THAP10 (THAP domain-containing protein 10) in Homo sapiens

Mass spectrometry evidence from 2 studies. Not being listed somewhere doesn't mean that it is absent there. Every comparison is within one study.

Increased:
- A-83-01 vs no inhibitor, both with TGFb, in human LX2 hepatic stellate cells: 1.6-fold (n=3)
- 25% cell-free amniotic fluid vs none, both with TGFb, in human LX2 hepatic stellate cells: 2-fold (n=3)

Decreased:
- induced hepatocytes vs iPSCs, both control, in induced hepatocytes differentiated from human iPSCs in culture vs human induced pluripotent stem cells: 1.7-fold (n=5)